## Plasmodium falciparum PF3D7_0618600 (Rhomboid protease ROM10)

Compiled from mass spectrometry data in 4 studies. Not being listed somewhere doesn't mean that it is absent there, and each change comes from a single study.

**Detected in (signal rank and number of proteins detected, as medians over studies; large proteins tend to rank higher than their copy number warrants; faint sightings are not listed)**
• stage V gametocytes	#1300 of 2300 (1 study)
• cultured cells	#1800 of 3800 (2 studies, 1400 to 2200)
• gametocytes	#2000 of 4300 (1 study)

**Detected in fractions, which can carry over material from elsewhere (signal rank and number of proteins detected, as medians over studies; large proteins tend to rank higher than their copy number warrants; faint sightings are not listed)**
• gametocytes, 35-45% sucrose fraction	#380 of 1700 (1 study)
• gametocytes, 25-35% sucrose fraction	#390 of 1600 (1 study)
• gametocytes, 45-60% sucrose fraction	#440 of 1700 (1 study)

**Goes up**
• GD1 knockout vs wild type, day 3, in Plasmodium falciparum gametocytes in cultured human red blood cells: 2.2-fold (n=5)
• GD1 knockout vs wild type, day 5, in Plasmodium falciparum gametocytes in cultured human red blood cells: 1.6-fold (n=5)
• DPL deletion vs wild type, day 9, in Plasmodium falciparum IGP2 gametocytes in cultured human red blood cells: 1.5-fold (n=4)

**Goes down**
• GID1 knockout vs wild type, in Plasmodium falciparum parasites in cultured human red blood cells, whole cell lysate: 1.7-fold (n=5)
• GID2 knockout vs wild type, in Plasmodium falciparum parasites in cultured human red blood cells, whole cell lysate: 1.7-fold (n=5)